Title: Oxypurinol

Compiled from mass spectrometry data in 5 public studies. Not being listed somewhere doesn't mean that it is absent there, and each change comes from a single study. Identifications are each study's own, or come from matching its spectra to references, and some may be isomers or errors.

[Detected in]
feces (Homo sapiens)  1 study
thyroid (Homo sapiens)  1 study
blood serum (Homo sapiens)  1 study
saliva (Homo sapiens)  1 study
feces (microbial community with Homo sapiens)  1 study